== Plasma membrane ATPase (ZEAMMB73_Zm00001d033552), Zea mays ==

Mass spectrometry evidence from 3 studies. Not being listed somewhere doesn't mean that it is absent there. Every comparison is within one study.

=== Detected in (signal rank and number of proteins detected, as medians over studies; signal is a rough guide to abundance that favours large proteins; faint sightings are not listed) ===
- root  #1000 of 2200 (1 study)

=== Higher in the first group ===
- leaves of drought-sensitive popcorn inbred line L61 (Zea mays var. everta) | water stress vs well-watered | quantified only in sensitive stressed (n=3)

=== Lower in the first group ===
- roots of maize seedlings (var. Dekalb 7815) grown in CaCl2 solution | Herbaspirillum seropedicae HRC54 inoculation vs uninoculated | 1.7x (n=3)